I79_023056 (Sterol-4-alpha-carboxylate 3-dehydrogenase, decarboxylating), Cricetulus griseus

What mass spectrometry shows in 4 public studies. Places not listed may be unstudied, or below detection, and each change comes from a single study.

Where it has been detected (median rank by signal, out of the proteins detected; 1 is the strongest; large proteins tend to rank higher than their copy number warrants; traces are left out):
  CHO-K1GS cells  rank 790 of 4700 (1 study)
  CHO-K1 cells  rank 2200 of 4400 (3 studies, 920 to 2400)

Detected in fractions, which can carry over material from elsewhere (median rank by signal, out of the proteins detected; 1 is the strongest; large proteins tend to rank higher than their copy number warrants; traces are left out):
  CHO cells, subcellular fractions pooled  rank 950 of 4600 (1 study)